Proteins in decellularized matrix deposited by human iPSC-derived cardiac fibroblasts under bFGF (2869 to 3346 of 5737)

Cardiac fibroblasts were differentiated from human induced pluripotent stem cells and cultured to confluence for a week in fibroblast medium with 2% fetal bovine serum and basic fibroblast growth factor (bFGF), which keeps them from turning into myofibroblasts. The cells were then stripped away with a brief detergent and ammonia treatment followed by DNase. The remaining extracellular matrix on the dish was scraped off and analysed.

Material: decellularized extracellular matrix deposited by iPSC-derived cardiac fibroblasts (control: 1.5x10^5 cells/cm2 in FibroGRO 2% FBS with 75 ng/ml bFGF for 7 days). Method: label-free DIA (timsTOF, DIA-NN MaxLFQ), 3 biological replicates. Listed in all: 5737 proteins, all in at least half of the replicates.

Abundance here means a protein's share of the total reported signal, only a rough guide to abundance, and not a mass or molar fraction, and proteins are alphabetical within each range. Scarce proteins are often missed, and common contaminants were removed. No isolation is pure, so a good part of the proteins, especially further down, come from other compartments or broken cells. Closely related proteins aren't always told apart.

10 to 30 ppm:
* AARSD1 [Q9BTE6]; annotated in: cytoplasm
* ABCD1 [P33897]; annotated in: peroxisome and mitochondrion
* ABHD11 [Q8NFV4]; annotated in: mitochondrion
* ABI2 [Q9NYB9]; annotated in: cytoplasm and nucleus
* ABR [Q12979]; annotated in: cell projection and dendritic spine
* ACAT2 [Q9BWD1]; annotated in: cytoplasm and cytosol
* ACVR1 [Q04771]; annotated in: membrane
* ADAMTS1 [Q9UHI8]; annotated in: secreted and extracellular space
* ADGRL4 [Q9HBW9]; annotated in: cell membrane
* ADK [P55263]; annotated in: nucleus and cytoplasm
* AGO2 [Q9UKV8]; annotated in: cytoplasm and p-body
* AHCYL1/AHCYL2 [O43865]; annotated in: endoplasmic reticulum and cytoplasm
* AIP [O00170]; annotated in: cytoplasm
* AK3 [Q9UIJ7]; annotated in: mitochondrion
* AK5 [Q9Y6K8]; annotated in: cytoplasm
* AKAP8 [O43823]; annotated in: nucleus and nucleolus
* AKAP9 [Q99996]; annotated in: Golgi and cytoplasm
* AKT1 [P31749]; annotated in: cytoplasm and nucleus
* ALDH9A1 [P49189]; annotated in: cytoplasm and cytosol
* ALG5 [Q9Y673]; annotated in: endoplasmic reticulum
* ALKBH5 [Q6P6C2]; annotated in: nucleus
* AMOTL1 [Q8IY63]; annotated in: cell junction and tight junction
* AMPD2 [Q01433]
* ANAPC1 [Q9H1A4]
* ANAPC2 [Q9UJX6]
* ANAPC5 [Q9UJX4]; annotated in: nucleus and cytoplasm
* ANKS1A [Q92625]; annotated in: cytoplasm and cell projection
* ANP32E [Q9BTT0]; annotated in: cytoplasm and nucleus
* APPL2 [Q8NEU8]; annotated in: early endosome membrane and nucleus
* ARFGAP2 [Q8N6H7]; annotated in: cytoplasm and Golgi
* ARFIP1 [P53367]; annotated in: Golgi
* ARHGAP1 [Q07960]; annotated in: cytoplasm
* ARHGEF18 [Q6ZSZ5]; annotated in: cytoplasm and cytoskeleton
* ARHGEF40 [Q8TER5]; annotated in: cytoplasm
* ARID1B [Q8NFD5]; annotated in: nucleus
* ARMC8 [Q8IUR7]; annotated in: nucleus and cytoplasm
* ATOX1 [O00244]
* ATP11C [Q8NB49]; annotated in: cell membrane and endoplasmic reticulum
* ATRN [O75882]; annotated in: cell membrane and secreted
* ATXN10 [Q9UBB4]; annotated in: cytoplasm and perinuclear region
* B4GALT7 [Q9UBV7]; annotated in: Golgi
* BCAM [P50895]; annotated in: cell membrane
* BCHE [P06276]; annotated in: secreted
* BCKDHB [P21953]; annotated in: mitochondrion
* BCKDK [O14874]; annotated in: mitochondrion
* BCS1L [Q9Y276]; annotated in: mitochondrion
* BDH2 [Q9BUT1]; annotated in: cytoplasm
* BHMT [Q93088]; annotated in: cytoplasm and cytosol
* BLTP2 [Q14667]; annotated in: cell membrane and endoplasmic reticulum
* BNIP3 [Q12983]; annotated in: mitochondrion
* BORCS5 [Q969J3]; annotated in: lysosome
* BRD3 [Q15059]; annotated in: nucleus and chromosome
* BUD23 [O43709]; annotated in: nucleus and nucleoplasm
* C1orf122 [Q6ZSJ8]
* C8orf82 [Q6P1X6]
* CARHSP1 [Q9Y2V2]; annotated in: cytoplasm and p-body
* CASK [O14936]; annotated in: nucleus and cytoplasm
* CBR1 [P16152]; annotated in: cytoplasm
* CCAR1 [Q8IX12]; annotated in: cytoplasm and perinuclear region
* CCDC86 [Q9H6F5]; annotated in: nucleus and chromosome
* CCDC88A [Q3V6T2]; annotated in: cell membrane and cytoplasm
* CCDC93 [Q567U6]; annotated in: early endosome
* CCZ1B/CCZ1 [P86790]; annotated in: lysosome
* CD151 [P48509]; annotated in: cell membrane
* CDC27 [P30260]; annotated in: nucleus and cytoplasm
* CDC42EP2 [O14613]; annotated in: endomembrane system and cytoplasm
* CDC42EP4 [Q9H3Q1]; annotated in: endomembrane system and cytoplasm
* CDK17 [Q00537]
* CDK2 [P24941]; annotated in: cytoplasm and cytoskeleton
* CDKAL1 [Q5VV42]; annotated in: endoplasmic reticulum
* CDKN2A [P42771]; annotated in: cytoplasm and nucleus
* CDKN2AIP [Q9NXV6]; annotated in: nucleus and nucleoplasm
* CDYL [Q9Y232]; annotated in: nucleus and chromosome
* CELF1 [Q92879]; annotated in: nucleus and cytoplasm
* CENPF [P49454]; annotated in: cytoplasm and perinuclear region
* CENPI [Q92674]; annotated in: nucleus and chromosome
* CENPK [Q9BS16]; annotated in: nucleus and chromosome
* CENPU [Q71F23]; annotated in: cytoplasm and nucleus
* CEP135 [Q66GS9]; annotated in: cytoplasm and cytoskeleton
* CEP192 [Q8TEP8]; annotated in: cytoplasm and cytoskeleton
* CEP250 [Q9BV73]; annotated in: cytoplasm and perinuclear region
* CEP89 [Q96ST8]; annotated in: cytoplasm and cytosol
* CETN3 [O15182]; annotated in: cytoplasm and cytoskeleton
* CHD2 [O14647]; annotated in: nucleus
* CHPF2 [Q9P2E5]; annotated in: Golgi
* CIT [O14578]; annotated in: cytoplasm
* CLINT1 [Q14677]; annotated in: cytoplasm and perinuclear region
* CLPB [Q9H078]; annotated in: mitochondrion
* CLUH [O75153]; annotated in: cytoplasm and cytoplasmic granule
* CNDP2 [Q96KP4]; annotated in: cytoplasm
* CNOT9 [Q92600]; annotated in: nucleus and cytoplasm
* CNTROB [Q8N137]; annotated in: cytoplasm and cytoskeleton
* COG1 [Q8WTW3]; annotated in: Golgi
* COG2 [Q14746]; annotated in: Golgi
* COL14A1 [Q05707]; annotated in: secreted and extracellular space
* COL5A3 [P25940]; annotated in: secreted and extracellular space
* COL7A1 [Q02388]; annotated in: secreted and extracellular space
* COLEC10 [Q9Y6Z7]; annotated in: secreted and Golgi
* COLEC12 [Q5KU26]; annotated in: membrane
* COMMD3 [Q9UBI1]; annotated in: cytoplasm and nucleus
* COMMD8 [Q9NX08]; annotated in: cytoplasm and nucleus
* COMMD9 [Q9P000]; annotated in: nucleus and cytoplasmic vesicle
* COMT [P21964]; annotated in: cytoplasm and cell membrane
* COPS5 [Q92905]; annotated in: cytoplasm and cytosol
* COPZ1 [P61923]; annotated in: cytoplasm and Golgi
* COX7A2L [O14548]; annotated in: mitochondrion
* CPB2 [Q96IY4]; annotated in: secreted
* CPNE7 [Q9UBL6]; annotated in: cytoplasm and nucleus
* CRTAP [O75718]; annotated in: secreted and extracellular space
* CSNK1E [P49674]; annotated in: cytoplasm and nucleus
* CTPS2 [Q9NRF8]
* CTR9 [Q6PD62]; annotated in: nucleus
* CTSV [O60911]; annotated in: lysosome
* CUX1 [P39880]; annotated in: nucleus
* CYBRD1 [Q53TN4]; annotated in: cell membrane and apical cell membrane
* CYRIB [Q9NUQ9]; annotated in: membrane and mitochondrion
* DCAF7 [P61962]; annotated in: cytoplasm and nucleus
* DDR2 [Q16832]; annotated in: cell membrane
* DDX20 [Q9UHI6]; annotated in: cytoplasm and nucleus
* DDX28 [Q9NUL7]; annotated in: nucleus and mitochondrion
* DDX46 [Q7L014]; annotated in: nucleus and cajal body
* DDX55 [Q8NHQ9]; annotated in: nucleus and nucleoplasm
* DES [P17661]; annotated in: cytoplasm and myofibril
* DGKA [P23743]; annotated in: cytoplasm and cytosol
* DHRS1 [Q96LJ7]; annotated in: endoplasmic reticulum
* DHRS7B [Q6IAN0]; annotated in: endoplasmic reticulum
* DIAPH2 [O60879]; annotated in: cytoplasm and cytosol
* DIP2B [Q9P265]; annotated in: cell projection and dendrite
* DIS3 [Q9Y2L1]; annotated in: cytoplasm and nucleus
* DLGAP4 [Q9Y2H0]; annotated in: membrane
* DNAAF5 [Q86Y56]; annotated in: cytoplasm and dynein axonemal particle
* DNAH8 [Q96JB1]; annotated in: cytoplasm and cytoskeleton
* DNAJC17 [Q9NVM6]; annotated in: cytoplasm and nucleus
* DNAJC2 [Q99543]; annotated in: nucleus and cytoplasm
* DOCK1 [Q14185]; annotated in: cytoplasm and membrane
* DOCK10 [Q96BY6]; annotated in: nucleus and cytoplasm
* DPF2 [Q92785]; annotated in: nucleus and cytoplasm
* DPY30 [Q9C005]; annotated in: nucleus and Golgi
* EDNRA [P25101]; annotated in: cell membrane
* ELMOD2 [Q8IZ81]
* ELP1 [O95163]; annotated in: cytoplasm and nucleus
* EML3 [Q32P44]; annotated in: cytoplasm and cytoskeleton
* ENOPH1 [Q9UHY7]; annotated in: cytoplasm and nucleus
* EP300/CREBBP [Q09472]; annotated in: cytoplasm and nucleus
* EPB41L5 [Q9HCM4]; annotated in: cytoplasm and cell junction
* ERP44 [Q9BS26]; annotated in: endoplasmic reticulum
* EXOC1 [Q9NV70]; annotated in: midbody and midbody ring
* EXOG [Q9Y2C4]; annotated in: mitochondrion
* EXTL2 [Q9UBQ6]; annotated in: endoplasmic reticulum and secreted
* FABP5 [Q01469]; annotated in: cytoplasm and nucleus
* FAH [P16930]
* FAM107B [Q9H098]
* FAM120B [Q96EK7]; annotated in: nucleus
* FBLIM1 [Q8WUP2]; annotated in: cell junction and focal adhesion
* FBXO7 [Q9Y3I1]; annotated in: cytoplasm and nucleus
* FBXW11 [Q9UKB1]; annotated in: cytoplasm and nucleus
* FH [P07954]; annotated in: mitochondrion and cytoplasm
* FIBP [O43427]; annotated in: nucleus and endomembrane system
* FKBP2 [P26885]; annotated in: endoplasmic reticulum
* FKBP4 [Q02790]; annotated in: cytoplasm and cytosol
* FMNL3 [Q8IVF7]; annotated in: cytoplasm and cell membrane
* FMOD [Q06828]; annotated in: secreted and extracellular space
* FN3K [Q9H479]
* FRMD4A [Q9P2Q2]; annotated in: cytoplasm and cytoskeleton
* FSD1 [Q9BTV5]; annotated in: cytoplasm and cytoskeleton
* GALNT5 [Q7Z7M9]; annotated in: Golgi
* GALNT7 [Q86SF2]; annotated in: Golgi
* GAPVD1 [Q14C86]; annotated in: membrane and endosome
* GCC2 [Q8IWJ2]; annotated in: cytoplasm and Golgi
* GGCX [P38435]; annotated in: endoplasmic reticulum
* GID8 [Q9NWU2]; annotated in: cytoplasm and nucleus
* GLB1 [P16278]; annotated in: lysosome and cytoplasm
* GLIPR1 [P48060]; annotated in: membrane
* GLS [O94925]; annotated in: mitochondrion and cytoplasm
* GRIPAP1 [Q4V328]; annotated in: early endosome membrane and recycling endosome membrane
* GRK2 [P25098]; annotated in: cytoplasm and cell membrane
* GSK3A [P49840]
* GSTM3 [P21266]; annotated in: cytoplasm
* GTF2E2 [P29084]; annotated in: nucleus
* GTF3C2 [Q8WUA4]; annotated in: nucleus
* GULP1 [Q9UBP9]; annotated in: cytoplasm
* HABP4 [Q5JVS0]; annotated in: nucleus and cytoplasm
* HAL [P42357]
* HARS2 [P49590]; annotated in: mitochondrion
* HDAC3 [O15379]; annotated in: nucleus and chromosome
* HDAC6 [Q9UBN7]; annotated in: cytoplasm and cytoskeleton
* HDGF [P51858]; annotated in: nucleus and cytoplasm
* HGFAC [Q04756]; annotated in: secreted
* HGSNAT [Q68CP4]; annotated in: lysosome
* HIP1 [O00291]; annotated in: cytoplasm and nucleus
* HLA-B [P01889]; annotated in: cell membrane and endoplasmic reticulum
* HMCN1 [Q96RW7]; annotated in: secreted and extracellular space
* HMGCL [P35914]; annotated in: mitochondrion and peroxisome
* HOXB4 [P17483]; annotated in: nucleus
* HPF1 [Q9NWY4]; annotated in: chromosome and nucleus
* HSPA13 [P48723]; annotated in: microsome and endoplasmic reticulum
* ICMT [O60725]; annotated in: endoplasmic reticulum
* IDH3A [P50213]; annotated in: mitochondrion
* IMPDH1 [P20839]; annotated in: cytoplasm and nucleus
* INA [Q16352]
* INIP [Q9NRY2]; annotated in: nucleus
* INPPL1 [O15357]; annotated in: cytoplasm and cytosol
* INTS1 [Q8N201]; annotated in: nucleus
* INTS11 [Q5TA45]; annotated in: nucleus and cytoplasm
* INTS6 [Q9UL03]; annotated in: nucleus and chromosome
* INTS7 [Q9NVH2]; annotated in: nucleus and chromosome
* ISG20L2 [Q9H9L3]; annotated in: nucleus and nucleolus
* ITCH [Q96J02]; annotated in: cell membrane and cytoplasm
* ITPR2 [Q14571]; annotated in: endoplasmic reticulum and cytoplasmic vesicle
* ITPR3 [Q14573]; annotated in: endoplasmic reticulum and cytoplasmic vesicle
* KDSR [Q06136]; annotated in: endoplasmic reticulum
* KIF1B [O60333]; annotated in: cytoplasm and cytoskeleton
* KIF3A [Q9Y496]; annotated in: cytoplasm and cytoskeleton
* LAP3 [P28838]; annotated in: cytoplasm
* LARP4 [Q71RC2]; annotated in: cytoplasm and stress granule
* LCAT [P04180]; annotated in: secreted
* LETMD1 [Q6P1Q0]; annotated in: mitochondrion and nucleus
* LHFPL6 [Q9Y693]; annotated in: membrane
* LIN7C [Q9NUP9]; annotated in: cell membrane and basolateral cell membrane
* LIPA [P38571]; annotated in: lysosome
* LMF2 [Q9BU23]; annotated in: endoplasmic reticulum
* LONP2 [Q86WA8]; annotated in: peroxisome
* LPAR1 [Q92633]; annotated in: cell surface and cell membrane
* LPCAT1 [Q8NF37]; annotated in: endoplasmic reticulum and Golgi
* LPCAT3 [Q6P1A2]; annotated in: endoplasmic reticulum
* LRCH2 [Q5VUJ6]
* LRCH4 [O75427]; annotated in: cell membrane
* LRWD1 [Q9UFC0]; annotated in: nucleus and chromosome
* LTN1 [O94822]; annotated in: cytoplasm and cytosol
* LYPLA1 [O75608]; annotated in: cytoplasm and cell membrane
* MAGED1 [Q9Y5V3]; annotated in: cytoplasm and cell membrane
* MAP2K1 [Q02750]; annotated in: cytoplasm and cytoskeleton
* MARK2 [Q7KZI7]; annotated in: cell membrane and cytoplasm
* MARK3 [P27448]; annotated in: cell membrane and cell projection
* MATN2 [O00339]; annotated in: secreted
* MBD3 [O95983]; annotated in: nucleus and chromosome
* MCAT [Q8IVS2]; annotated in: mitochondrion
* MCCC1 [Q96RQ3]; annotated in: mitochondrion
* MCM6 [Q14566]; annotated in: nucleus and chromosome
* ME2 [P23368]; annotated in: mitochondrion
* MEAK7 [Q6P9B6]; annotated in: membrane and cytoplasm
* MED14 [O60244]; annotated in: nucleus
* MED30 [Q96HR3]; annotated in: nucleus
* MED6 [O75586]; annotated in: nucleus
* MFN2 [O95140]; annotated in: mitochondrion
* MKRN2 [Q9H000]; annotated in: cytoplasm and nucleus
* MMS19 [Q96T76]; annotated in: nucleus and cytoplasm
* MOB1B/MOB1A [Q7L9L4]; annotated in: cytoplasm and nucleus
* MOB4 [Q9Y3A3]; annotated in: cytoplasm and perinuclear region
* MORF4L1 [Q9UBU8]; annotated in: nucleus
* MORF4L2 [Q15014]; annotated in: nucleus
* MPDZ [O75970]; annotated in: cell membrane and apical cell membrane
* MPHOSPH8 [Q99549]; annotated in: nucleus and chromosome
* MPV17 [P39210]; annotated in: mitochondrion
* MRAS [O14807]; annotated in: cell membrane
* MRPL18 [Q9H0U6]; annotated in: mitochondrion
* MRPL43 [Q8N983]; annotated in: mitochondrion
* MRPS10 [P82664]; annotated in: mitochondrion
* MRPS14 [O60783]; annotated in: mitochondrion
* MRPS25 [P82663]; annotated in: mitochondrion
* MSH2 [P43246]; annotated in: nucleus and chromosome
* MSI2 [Q96DH6]; annotated in: cytoplasm
* MT-ND4 [P03905]; annotated in: mitochondrion
* MT-ND5 [P03915]; annotated in: mitochondrion
* MT1E [P04732]
* MTA3 [Q9BTC8]; annotated in: nucleus and cytoplasm
* MTMR1 [Q13613]; annotated in: cell membrane and cytoplasm
* MTNAP1 [Q9BSJ5]; annotated in: mitochondrion
* MTX1 [Q13505]; annotated in: membrane and mitochondrion
* MYCBP2 [O75592]; annotated in: nucleus and cell projection
* NAPG [Q99747]; annotated in: membrane and Golgi
* NBN [O60934]; annotated in: nucleus and chromosome
* NCAPH [Q15003]; annotated in: nucleus and cytoplasm
* NEDD8 [Q15843]; annotated in: nucleus
* NELFA [Q9H3P2]; annotated in: nucleus
* NELFB [Q8WX92]; annotated in: nucleus
* NGDN [Q8NEJ9]; annotated in: nucleus and nucleolus
* NHLRC2 [Q8NBF2]; annotated in: cytoplasm and cytosol
* NIPSNAP2 [O75323]; annotated in: mitochondrion
* NKRF [O15226]; annotated in: nucleus and nucleolus
* NOL12 [Q9UGY1]; annotated in: nucleus and nucleolus
* NOM1 [Q5C9Z4]; annotated in: nucleus and nucleolus
* NOP53 [Q9NZM5]; annotated in: nucleus and nucleolus
* NSMCE1 [Q8WV22]; annotated in: nucleus and chromosome
* NTHL1 [P78549]; annotated in: nucleus and mitochondrion
* NVL [O15381]; annotated in: nucleus and nucleoplasm
* ORC2 [Q13416]; annotated in: nucleus
* OSBPL5 [Q9H0X9]; annotated in: endoplasmic reticulum
* OSTF1 [Q92882]; annotated in: cytoplasm
* P4HA1 [P13674]; annotated in: endoplasmic reticulum
* P4HA2 [O15460]; annotated in: endoplasmic reticulum
* PAAF1 [Q9BRP4]
* PAF1 [Q8N7H5]; annotated in: nucleus
* PAK2 [Q13177]; annotated in: cytoplasm and nucleus
* PARN [O95453]; annotated in: nucleus and cytoplasm
* PARP14 [Q460N5]; annotated in: nucleus and cytoplasm
* PARVB [Q9HBI1]; annotated in: cell junction and focal adhesion
* PCCB [P05166]; annotated in: mitochondrion
* PCDHGB6 [Q9Y5F9]; annotated in: cell membrane
* PCK2 [Q16822]; annotated in: mitochondrion
* PCNA [P12004]; annotated in: nucleus
* PCNT [O95613]; annotated in: cytoplasm and cytoskeleton
* PCNX3 [Q9H6A9]; annotated in: membrane
* PDCD4 [Q53EL6]; annotated in: nucleus and cytoplasm
* PDXDC1 [Q6P996]
* PEF1 [Q9UBV8]; annotated in: cytoplasm and endoplasmic reticulum
* PEX16 [Q9Y5Y5]; annotated in: peroxisome
* PFDN4 [Q9NQP4]; annotated in: nucleus and cytoplasm
* PGLS [O95336]; annotated in: cytoplasm
* PHACTR4 [Q8IZ21]; annotated in: cytoplasm and cell projection
* PHLDB2 [Q86SQ0]; annotated in: cytoplasm and cell cortex
* PIK3C2A [O00443]; annotated in: cell membrane and cytoplasmic vesicle
* PIN1 [Q13526]; annotated in: nucleus and cytoplasm
* PIP4K2A [P48426]; annotated in: cell membrane and nucleus
* PIP4K2C [Q8TBX8]; annotated in: endoplasmic reticulum and cytoplasm
* PKN1 [Q16512]; annotated in: cytoplasm and nucleus
* PKP3 [Q9Y446]; annotated in: nucleus and cell junction
* PLCG1 [P19174]; annotated in: cell projection and lamellipodium
* PLSCR3 [Q9NRY6]; annotated in: mitochondrion and nucleus
* PLXNA3/PLXNA1 [P51805]; annotated in: cell membrane
* POGLUT2 [Q6UW63]; annotated in: endoplasmic reticulum
* POLR1B [Q9H9Y6]; annotated in: nucleus and nucleolus
* POLR1E [Q9GZS1]; annotated in: nucleus and nucleolus
* POLR1F [Q3B726]; annotated in: nucleus and nucleolus
* POM121 [Q96HA1]; annotated in: nucleus and nuclear pore complex
* POP7 [O75817]; annotated in: nucleus and nucleolus
* PPFIA1 [Q13136]; annotated in: cytoplasm and cell cortex
* PPHLN1 [Q8NEY8]; annotated in: nucleus and cytoplasm
* PPIG [Q13427]; annotated in: nucleus
* PPP1R10 [Q96QC0]; annotated in: nucleus and chromosome
* PPP1R13L [Q8WUF5]; annotated in: cytoplasm and nucleus
* PPP2R5E [Q16537]; annotated in: cytoplasm
* PRC1 [O43663]; annotated in: nucleus and cytoplasm
* PRRC2A [P48634]; annotated in: cytoplasm and nucleus
* PSD3 [Q9NYI0]; annotated in: cell membrane and cell projection
* PSMA3 [P25788]; annotated in: cytoplasm and nucleus
* PSMG2 [Q969U7]; annotated in: nucleus
* PTGES2 [Q9H7Z7]; annotated in: Golgi and cytoplasm
* PTPN13 [Q12923]; annotated in: cytoplasm and cytoskeleton
* PTPN2 [P17706]; annotated in: endoplasmic reticulum and nucleus
* PTPN23 [Q9H3S7]; annotated in: nucleus and cytoplasm
* PUM1 [Q14671]; annotated in: cytoplasm and p-body
* PURA [Q00577]; annotated in: nucleus
* Q6ZSR9, Uncharacterized protein FLJ45252
* R3HDM4 [Q96D70]; annotated in: nucleus
* RAB3GAP1 [Q15042]; annotated in: cytoplasm and endoplasmic reticulum
* RAB3GAP2 [Q9H2M9]; annotated in: cytoplasm and endoplasmic reticulum
* RACGAP1 [Q9H0H5]; annotated in: nucleus and cytoplasm
* RAI1 [Q7Z5J4]; annotated in: cytoplasm and nucleus
* RANBP6 [O60518]; annotated in: cytoplasm and nucleus
* RANBP9 [Q96S59]; annotated in: cytoplasm and nucleus
* RAP2B [P61225]; annotated in: recycling endosome membrane
* RBBP5 [Q15291]; annotated in: nucleus
* RBM15 [Q96T37]; annotated in: nucleus and nucleoplasm
* RCOR1 [Q9UKL0]; annotated in: nucleus
* RCOR3 [Q9P2K3]; annotated in: nucleus
* RELA [Q04206]; annotated in: nucleus and cytoplasm
* RETREG3 [Q86VR2]; annotated in: endoplasmic reticulum
* REXO4 [Q9GZR2]; annotated in: nucleus and nucleolus
* RFC2 [P35250]; annotated in: nucleus
* RFX1 [P22670]; annotated in: nucleus
* RIOK2 [Q9BVS4]; annotated in: cytoplasm
* RIOX1 [Q9H6W3]; annotated in: nucleus and nucleolus
* RIPK1 [Q13546]; annotated in: cytoplasm and cell membrane
* RMC1 [Q96DM3]; annotated in: lysosome and late endosome membrane
* RMND1 [Q9NWS8]; annotated in: mitochondrion
* RND3 [P61587]; annotated in: Golgi
* RNF126 [Q9BV68]; annotated in: cytoplasm and nucleus
* RNMT [O43148]; annotated in: nucleus
* RP2 [O75695]; annotated in: cell membrane and cell projection
* RPAP3 [Q9H6T3]
* RPRD2 [Q5VT52]
* RRAGC [Q9HB90]; annotated in: cytoplasm and nucleus
* RRM1 [P23921]; annotated in: cytoplasm
* RSPRY1 [Q96DX4]; annotated in: secreted
* RTF2 [Q9BY42]; annotated in: chromosome
* S100A14 [Q9HCY8]; annotated in: cytoplasm
* S100A4 [P26447]; annotated in: secreted and nucleus
* S1PR3 [Q99500]; annotated in: cell membrane
* SAMHD1 [Q9Y3Z3]; annotated in: nucleus and chromosome
* SART3 [Q15020]; annotated in: nucleus and nucleoplasm
* SCP2 [P22307]; annotated in: peroxisome and cytoplasm
* SCRN1 [Q12765]; annotated in: cytoplasm
* SEC62 [Q99442]; annotated in: endoplasmic reticulum
* SELENOT [P62341]; annotated in: endoplasmic reticulum
* SEPHS1 [P49903]; annotated in: cell membrane and nucleus
* SERPINA3 [P01011]; annotated in: secreted
* SERPINB8 [P50452]; annotated in: cytoplasm
* SH3RF1 [Q7Z6J0]; annotated in: cytoplasm and perinuclear region
* SHOC2 [Q9UQ13]; annotated in: cytoplasm and nucleus
* SIRT6 [Q8N6T7]; annotated in: nucleus and chromosome
* SLC12A2 [P55011]; annotated in: basolateral cell membrane
* SLC12A4 [Q9UP95]; annotated in: cell membrane
* SLC25A22 [Q9H936]; annotated in: mitochondrion
* SLC6A6 [P31641]; annotated in: cell membrane
* SLC7A1 [P30825]; annotated in: cell membrane
* SLIT2 [O94813]; annotated in: secreted
* SMARCD1 [Q96GM5]; annotated in: nucleus
* SMTN [P53814]; annotated in: cytoplasm and cytoskeleton
* SNAPIN [O95295]; annotated in: membrane and cytoplasm
* SNRPA [P09012]; annotated in: nucleus
* SNX1 [Q13596]; annotated in: endosome membrane and Golgi
* SNX2 [O60749]; annotated in: early endosome membrane and cell projection
* SPECC1 [Q5M775]; annotated in: nucleus and membrane
* SPOUT1 [Q5T280]; annotated in: cytoplasm and cytoskeleton
* SRGAP1 [Q7Z6B7]
* SRPK2 [P78362]; annotated in: cytoplasm and nucleus
* STAU2 [Q9NUL3]; annotated in: cytoplasm and nucleus
* STK24 [Q9Y6E0]; annotated in: cytoplasm and nucleus
* STRN [O43815]; annotated in: cytoplasm and membrane
* STRN4 [Q9NRL3]; annotated in: cytoplasm
* SUCLG2 [Q96I99]; annotated in: mitochondrion
* SUGP2 [Q8IX01]; annotated in: nucleus
* SUMF2 [Q8NBJ7]; annotated in: endoplasmic reticulum
* SUPT6H [Q7KZ85]; annotated in: nucleus
* SURF1 [Q15526]; annotated in: mitochondrion
* SYDE1 [Q6ZW31]
* SYF2 [O95926]; annotated in: nucleus
* SYNE2 [Q8WXH0]; annotated in: nucleus and sarcoplasmic reticulum membrane
* TACO1 [Q9BSH4]; annotated in: mitochondrion
* TAP1 [Q03518]; annotated in: endoplasmic reticulum
* TAPBP [O15533]; annotated in: endoplasmic reticulum
* TARS2 [Q9BW92]; annotated in: mitochondrion
* TBC1D17 [Q9HA65]; annotated in: cytoplasmic vesicle and autophagosome
* TBC1D7 [Q9P0N9]; annotated in: lysosome and cytoplasmic vesicle
* TBCE [Q15813]; annotated in: cytoplasm and cytoskeleton
* TBK1 [Q9UHD2]; annotated in: cytoplasm
* TERF2 [Q15554]; annotated in: nucleus and chromosome
* TFRC [P02786]; annotated in: cell membrane and melanosome
* TIMP1 [P01033]; annotated in: secreted
* TM9SF4 [Q92544]; annotated in: membrane and Golgi
* TMBIM6 [P55061]; annotated in: endoplasmic reticulum
* TMED4 [Q7Z7H5]; annotated in: endoplasmic reticulum
* TMEM30A [Q9NV96]; annotated in: membrane and cell membrane
* TMEM97 [Q5BJF2]; annotated in: rough endoplasmic reticulum membrane and nucleus
* TNXB [P22105]; annotated in: secreted and extracellular space
* TOR1A [O14656]; annotated in: endoplasmic reticulum and nucleus
* TPRN [Q4KMQ1]; annotated in: cell projection and stereocilium
* TPST1 [O60507]; annotated in: Golgi
* TPX2 [Q9ULW0]; annotated in: nucleus and cytoplasm
* TRAPPC2L [Q9UL33]; annotated in: cytoplasm and perinuclear region
* TRIM22 [Q8IYM9]; annotated in: cytoplasm and nucleus
* TRIM26 [Q12899]; annotated in: cytoplasm and nucleus
* TRIP13 [Q15645]
* TRIP4 [Q15650]; annotated in: nucleus and cytoplasm
* TRPS1 [Q9UHF7]; annotated in: nucleus
* TSN [Q15631]; annotated in: cytoplasm and nucleus
* TTC13 [Q8NBP0]
* TTC17 [Q96AE7]; annotated in: cytoplasm and cell membrane
* TTLL12 [Q14166]; annotated in: cytoplasm and midbody
* TUBB1 [Q9H4B7]; annotated in: cytoplasm and cytoskeleton
* UBA6 [A0AVT1]
* UBE2E3 [Q969T4]; annotated in: nucleus and cytoplasm
* UBE4A [Q14139]; annotated in: cytoplasm
* UBXN6 [Q9BZV1]; annotated in: cytoplasm and cytosol
* UGCG [Q16739]; annotated in: Golgi
* USE1 [Q9NZ43]; annotated in: endoplasmic reticulum
* USP9Y/USP9X [O00507]
* VAC14 [Q08AM6]; annotated in: endosome membrane and microsome membrane
* VPS13C [Q709C8]; annotated in: mitochondrion and lipid droplet
* VPS26B [Q4G0F5]; annotated in: cytoplasm and membrane
* VPS35L [Q7Z3J2]; annotated in: membrane and endosome
* VPS72 [Q15906]; annotated in: nucleus
* VTA1 [Q9NP79]; annotated in: cytoplasm and endosome membrane
* VTI1B [Q9UEU0]; annotated in: early endosome membrane and late endosome membrane
* VWA5A [O00534]
* WDFY1 [Q8IWB7]; annotated in: early endosome
* WDR33 [Q9C0J8]; annotated in: nucleus
* WDR89 [Q96FK6]
* XPR1 [Q9UBH6]; annotated in: cell membrane
* XXYLT1 [Q8NBI6]; annotated in: endoplasmic reticulum
* YIF1B [Q5BJH7]; annotated in: endoplasmic reticulum and Golgi
* YTHDF1 [Q9BYJ9]; annotated in: cytoplasm and p-body
* ZC3H14 [Q6PJT7]; annotated in: nucleus and cytoplasm
* ZC3H7B [Q9UGR2]; annotated in: nucleus
* ZC3HAV1L [Q96H79]
* ZMYND8 [Q9ULU4]; annotated in: nucleus and chromosome
* ZNF787 [Q6DD87]; annotated in: nucleus